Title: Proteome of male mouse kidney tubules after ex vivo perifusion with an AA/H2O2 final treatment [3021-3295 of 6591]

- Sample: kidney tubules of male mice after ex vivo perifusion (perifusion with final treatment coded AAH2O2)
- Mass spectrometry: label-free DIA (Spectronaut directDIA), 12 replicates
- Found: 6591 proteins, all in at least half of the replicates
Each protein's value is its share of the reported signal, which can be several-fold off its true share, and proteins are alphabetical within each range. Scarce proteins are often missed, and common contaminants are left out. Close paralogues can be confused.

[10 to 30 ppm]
- AP2-associated protein kinase 1 (Aak1)
- ATP-binding cassette sub-family B member 6 (Abcb6)
- ATP-binding cassette sub-family C member 2 (Abcc2)
- ATP-binding cassette sub-family C member 4 (Abcc4)
- ATP-binding cassette sub-family F member 1 (Abcf1)
- Lysophosphatidylserine lipase ABHD12 (Abhd12)
- Actin, alpha skeletal muscle (Acta1)
- Arf-GAP with dual PH domain-containing protein 2 (Adap2)
- Acireductone dioxygenase (Adi1)
- ADP-ribosylhydrolase ARH3 (Adprs)
- Agrin (Agrn)
- Aldo-keto reductase family 1 member B7 (Akr1b7)
- Rabankyrin-5 (Ankfy1)
- Apoptosis inhibitor 5 (Api5)
- Arrestin domain-containing protein 1 (Arrdc1)
- Ankyrin repeat and SOCS box protein 9 (Asb9)
- Renin receptor (Atp6ap2)
- Galactosylgalactosylxylosylprotein 3-beta-glucuronosyltransferase 3 (B3gat3)
- Beta-1,4-galactosyltransferase 1 (B4galt1)
- BRCA2 and CDKN1A-interacting protein (Bccip)
- Bcl-2-like protein 1 (Bcl2l1)
- Biogenesis of lysosome-related organelles complex 1 subunit 4 (Bloc1s4)
- BolA-like protein 3 (Bola3)
- Calcium-binding protein 39-like (Cab39l)
- Calmodulin-regulated spectrin-associated protein 3 (Camsap3)
- Coiled-coil domain-containing protein 22 (Ccdc22)
- CD151 antigen (Cd151)
- CD2 antigen cytoplasmic tail-binding protein 2 (Cd2bp2)
- Cell division cycle protein 23 homolog (Cdc23)
- Serine/threonine-protein kinase MRCK beta (Cdc42bpb)
- Cyclin-dependent kinase 18 (Cdk18)
- Cyclin-dependent kinase inhibitor 1B (Cdkn1b)
- Charged multivesicular body protein 1B1 (Chmp1b1)
- Charged multivesicular body protein 7 (Chmp7)
- Clarin-3 (Clrn3)
- COX assembly mitochondrial protein homolog (Cmc1)
- CKLF-like MARVEL transmembrane domain-containing protein 6 (Cmtm6)
- Calponin-2 (Cnn2)
- Metal transporter CNNM2 (Cnnm2)
- COMM domain-containing protein 1 (Commd1)
- Cleavage stimulation factor subunit 3 (Cstf3)
- C-terminal-binding protein 2 (Ctbp2)
- Procathepsin L (Ctsl)
- PGAP2-interacting protein (Cwh43)
- Cytoplasmic FMR1-interacting protein 1 (Cyfip1)
- Cytochrome P450 CYP4F16 (Cyp4f16)
- Cystin-1 (Cys1)
- DAZ-associated protein 1 (Dazap1)
- DDB1- and CUL4-associated factor 11 (Dcaf11)
- Protein DDI1 homolog 2 (Ddi2)
- Dendrin (Ddn)
- ATP-dependent RNA helicase DDX3Y (Ddx3y)
- Derlin-2 (Derl2)
- Deoxyguanosine kinase, mitochondrial (Dguok)
- ATP-dependent RNA helicase DHX30 (Dhx30)
- H/ACA ribonucleoprotein complex subunit DKC1 (Dkc1)
- Distal membrane-arm assembly complex protein 2 (Dmac2)
- DnaJ homolog subfamily A member 4 (Dnaja4)
- DnaJ homolog subfamily B member 6 (Dnajb6)
- DnaJ homolog subfamily C member 28 (Dnajc28)
- Cytoplasmic dynein 1 light intermediate chain 2 (Dync1li2)
- Enhancer of mRNA-decapping protein 4 (Edc4)
- Early endosome antigen 1 (Eea1)
- Epidermal growth factor receptor (Egfr)
- Translation initiation factor eIF2B subunit beta (Eif2b2)
- Eukaryotic translation initiation factor 4H (Eif4h)
- Endonuclease domain-containing 1 protein (Endod1)
- Erbin (Erbin)
- General transcription and DNA repair factor IIH helicase subunit XPD (Ercc2)
- Extended synaptotagmin-2 (Esyt2)
- Ketosamine-3-kinase (Fn3krp)
- 4-galactosyl-N-acetylglucosaminide 3-alpha-L-fucosyltransferase 9 (Fut9)
- Lysosomal alpha-glucosidase (Gaa)
- Polypeptide N-acetylgalactosaminyltransferase 14 (Galnt14)
- Guanidinoacetate N-methyltransferase (Gamt)
- GTPase-activating protein and VPS9 domain-containing protein 1 (Gapvd1)
- Trifunctional purine biosynthetic protein adenosine-3 (Gart)
- Golgi-specific brefeldin A-resistance guanine nucleotide exchange factor 1 (Gbf1)
- ADP-ribosylation factor-binding protein GGA2 (Gga2)
- Vitamin K-dependent gamma-carboxylase (Ggcx)
- Glutaredoxin-related protein 5, mitochondrial (Glrx5)
- Golgin subfamily A member 4 (Golga4)
- Glycerol-3-phosphate acyltransferase 3 (Gpat3)
- G-patch domain and KOW motifs-containing protein (Gpkow)
- Alanine aminotransferase 1 (Gpt)
- Alanine aminotransferase 2 (Gpt2)
- Growth factor receptor-bound protein 7 (Grb7)
- Growth hormone-regulated TBC protein 1 (Grtp1)
- Glycogen synthase kinase-3 beta (Gsk3b)
- GTP-binding protein 4 (Gtpbp4)
- Protein-cysteine N-palmitoyltransferase HHAT-like protein (Hhatl)
- Protein Hook homolog 1 (Hook1)
- Histone PARylation factor 1 (Hpf1)
- Intercellular adhesion molecule 2 (Icam2)
- Interferon-inducible GTPase 1 (Iigp1)
- Inositol polyphosphate-5-phosphatase A (Inpp5a)
- Importin-5 (Ipo5)
- IQ motif and SEC7 domain-containing protein 1 (Iqsec1)
- Iron-sulfur cluster assembly 2 homolog, mitochondrial (Isca2)
- Integrin beta-6 (Itgb6)
- Protein ITPRID2 (Itprid2)
- Jupiter microtubule associated homolog 2 (Jpt2)
- Kinase D-interacting substrate 220 (Kidins220)
- Kynurenine--oxoglutarate transaminase 1 (Kyat1)
- Laminin subunit alpha-4 (Lama4)
- LLGL scribble cell polarity complex component 2 (Llgl2)
- Leucine-rich repeat-containing protein 47 (Lrrc47)
- Leucine-rich repeat-containing protein 9 (Lrrc9)
- Leucine-rich repeat serine/threonine-protein kinase 2 (Lrrk2)
- Large subunit GTPase 1 homolog (Lsg1)
- Acyl-protein thioesterase 2 (Lypla2)
- Protein LZIC (Lzic)
- Core histone macro-H2A.2 (Macroh2a2)
- MAP kinase-activated protein kinase 2 (Mapkapk2)
- Myristoylated alanine-rich C-kinase substrate (Marcks)
- Methionine--tRNA ligase, mitochondrial (Mars2)
- Midasin (Mdn1)
- Tyrosine-protein kinase Mer (Mertk)
- MOB kinase activator 2 (Mob2)
- Putative helicase MOV-10 (Mov10)
- Large ribosomal subunit protein uL14m (Mrpl14)
- Large ribosomal subunit protein uL23m (Mrpl23)
- Large ribosomal subunit protein bL35m (Mrpl35)
- Murinoglobulin-1 (Mug1)
- Mitochondrial ubiquitin ligase activator of NFKB 1 (Mul1)
- c-Myc-binding protein (Mycbp)
- E3 ubiquitin-protein ligase MYCBP2 (Mycbp2)
- Myoferlin (Myof)
- Glutamine-dependent NAD(+) synthetase (Nadsyn1)
- Alpha-N-acetylglucosaminidase (Naglu)
- Cytoplasmic protein NCK2 (Nck2)
- NADH dehydrogenase (ubiquinone) complex I, assembly factor 6 (Ndufaf6)
- H/ACA ribonucleoprotein complex subunit 3 (Nop10)
- Nucleolar protein 58 (Nop58)
- Ribosyldihydronicotinamide dehydrogenase [quinone] (Nqo2)
- Nardilysin (Nrdc)
- 5'(3')-deoxyribonucleotidase, cytosolic type (Nt5c)
- Uridine diphosphate glucose pyrophosphatase NUDT14 (Nudt14)
- Cleavage and polyadenylation specificity factor subunit 5 (Nudt21)
- Protein numb homolog (Numb)
- Nucleoporin NUP35 (Nup35)
- Nuclear pore complex protein Nup85 (Nup85)
- Odorant-binding protein 1a (Obp1a)
- Oxysterol-binding protein 1 (Osbp)
- Prolyl 4-hydroxylase subunit alpha-1 (P4ha1)
- Poly [ADP-ribose] polymerase 1 (Parp1)
- Protocadherin 1 (Pcdh1)
- PDZ domain-containing protein 11 (Pdzd11)
- Peroxisome assembly protein 12 (Pex12)
- Peroxisome assembly protein 26 (Pex26)
- Phytanoyl-CoA dioxygenase domain-containing protein 1 (Phyhd1)
- Phosphatidylinositol 3-kinase catalytic subunit type 3 (Pik3c3)
- Phosphatidylinositol 5-phosphate 4-kinase type-2 alpha (Pip4k2a)
- Serine/threonine-protein kinase N2 (Pkn2)
- Pleckstrin homology domain-containing family F member 2 (Plekhf2)
- Probable thioesterase PNKD (Pnkd)
- DNA polymerase subunit gamma-2 (Polg2)
- DNA-directed RNA polymerase II subunit RPB3 (Polr2c)
- Serine/threonine-protein phosphatase 2A 56 kDa regulatory subunit alpha isoform (Ppp2r5a)
- Protein phosphatase 3 catalytic subunit alpha (Ppp3ca)
- Serine/threonine-protein phosphatase 4 regulatory subunit 2 (Ppp4r2)
- Prolyl endopeptidase (Prep)
- Protein arginine N-methyltransferase 1 (Prmt1)
- U4/U6 small nuclear ribonucleoprotein Prp4 (Prpf4)
- Exopolyphosphatase PRUNE1 (Prune1)
- Presenilin-1 (Psen1)
- 26S proteasome regulatory subunit 8 (Psmc5)
- 26S proteasome non-ATPase regulatory subunit 9 (Psmd9)
- Proteasome activator complex subunit 3 (Psme3)
- Focal adhesion kinase 1 (Ptk2)
- Prothymosin alpha (Ptma)
- Tyrosine-protein phosphatase non-receptor type 23 (Ptpn23)
- Pumilio homolog 2 (Pum2)
- Pseudouridylate synthase 1 homolog (Pus1)
- Protein preY, mitochondrial (Pyurf)
- Pregnancy zone protein (Pzp)
- Uncharacterized protein C1orf50 homolog (Q5EBG8)
- Uncharacterized protein C1orf198 homolog (Q8C3W1)
- Protein C19orf12 homolog (Q8WUR0)
- UPF0729 protein C18orf32 homolog (Q91WE4)
- Glutaredoxin-like protein C5orf63 homolog (Q9CWB7)
- Ras-related protein Rab-21 (Rab21)
- Rab-3A-interacting protein (Rab3ip)
- Ras-related protein Rab-4A (Rab4a)
- Ras-related protein Rab-4B (Rab4b)
- Ras-related protein Rab-8B (Rab8b)
- Rab GTPase-activating protein 1 (Rabgap1)
- Geranylgeranyl transferase type-2 subunit beta (Rabggtb)
- Ankycorbin (Rai14)
- RNA-binding protein 10 (Rbm10)
- Pre-mRNA-splicing factor RBM22 (Rbm22)
- RNA-binding protein 27 (Rbm27)
- RNA-binding protein 8A (Rbm8a)
- Retinol-binding protein 4 (Rbp4)
- Rabenosyn-5 (Rbsn)
- Receptor expression-enhancing protein 6 (Reep6)
- Regenerating islet-derived protein 3-gamma (Reg3g)
- Riboflavin kinase (Rfk)
- Man(5)GlcNAc(2)-PP-dolichol translocation protein RFT1 (Rft1)
- Regucalcin (Rgn)
- mRNA cap guanine-N(7) methyltransferase (Rnmt)
- RNA-binding protein with serine-rich domain 1 (Rnps1)
- Protein XRP2 (Rp2)
- Ribosomal protein S6 kinase alpha-1 (Rps6ka1)
- Mitochondrial mRNA pseudouridine synthase Rpusd3 (Rpusd3)
- Sacsin (Sacs)
- U4/U6.U5 tri-snRNP-associated protein 1 (Sart1)
- Septin-4 (Septin4)
- Septin-8 (Septin8)
- Serine incorporator 1 (Serinc1)
- Alpha-1-antitrypsin 1-2 (Serpina1b)
- Serine protease inhibitor A3K (Serpina3k)
- Serpin B6 (Serpinb6)
- 14-3-3 protein sigma (Sfn)
- Endophilin-A2 (Sh3gl1)
- Endophilin-B1 (Sh3glb1)
- SH3 domain and tetratricopeptide repeats 1 (Sh3tc1)
- Sedoheptulokinase (Shpk)
- Monocarboxylate transporter 2 (Slc16a7)
- Kidney mitochondrial carrier protein 1 (Slc25a30)
- Mothers against decapentaplegic homolog 2 (Smad2)
- Stromal membrane-associated protein 1 (Smap1)
- Structural maintenance of chromosomes protein 1A (Smc1a)
- Cyclic GMP-AMP phosphodiesterase SMPDL3A (Smpdl3a)
- Sorting nexin-17 (Snx17)
- Sorting nexin-18 (Snx18)
- Sorting nexin-8 (Snx8)
- Sorbin and SH3 domain-containing protein 1 (Sorbs1)
- Spartin (Spart)
- Sterol regulatory element-binding protein 1 (Srebf1)
- Signal recognition particle 9 kDa protein (Srp9)
- Signal recognition particle receptor subunit beta (Srprb)
- Protein phosphatase Slingshot homolog 3 (Ssh3)
- Signal transducing adapter molecule 2 (Stam2)
- STARD3 N-terminal-like protein (Stard3nl)
- Switch-associated protein 70 (Swap70)
- Nesprin-2 (Syne2)
- Transmembrane anterior posterior transformation protein 1 (Tapt1)
- TBC1 domain family member 17 (Tbc1d17)
- TBC1 domain family member 9B (Tbc1d9b)
- Alpha-tectorin (Tecta)
- Transcription elongation factor, mitochondrial (Tefm)
- Terminal nucleotidyltransferase 4B (Tent4b)
- Thimet oligopeptidase (Thop1)
- Thrombospondin type-1 domain-containing protein 7A (Thsd7a)
- Transmembrane protein 192 (Tmem192)
- Transmembrane protein 201 (Tmem201)
- Transmembrane protein 223 (Tmem223)
- Transmembrane protein 245 (Tmem245)
- Mechanosensitive cation channel TMEM63B (Tmem63b)
- Transmembrane protein 87A (Tmem87a)
- Protein O-mannosyl-transferase TMTC4 (Tmtc4)
- Trafficking protein particle complex subunit 12 (Trappc12)
- Trafficking protein particle complex 8 (Trappc8)
- Translin-associated protein X (Tsnax)
- Thioredoxin domain-containing protein 15 (Txndc15)
- Ubiquitin-conjugating enzyme E2 J1 (Ube2j1)
- UBX domain-containing protein 8 (Ubxn8)
- Ubiquitin-fold modifier-conjugating enzyme 1 (Ufc1)
- E3 UFM1-protein ligase 1 (Ufl1)
- Protein unc-119 homolog B (Unc119b)
- Vesicle-associated membrane protein 2 (Vamp2)
- Synaptic vesicle membrane protein VAT-1 homolog (Vat1)
- Vacuolar protein sorting-associated protein 16 homolog (Vps16)
- Vacuolar protein sorting-associated protein 26B (Vps26b)
- Tryptophan--tRNA ligase, cytoplasmic (Wars1)
- WD repeat and FYVE domain-containing protein 1 (Wdfy1)
- WD repeat-containing protein 13 (Wdr13)
- 5'-3' exoribonuclease 2 (Xrn2)
- Protein YIF1A (Yif1a)
- Protein YIF1B (Yif1b)
- Protein YIPF1 (Yipf1)
- Palmitoyltransferase ZDHHC5 (Zdhhc5)
- Zinc finger protein-like 1 (Zfpl1)
- Zinc finger RNA-binding protein (Zfr)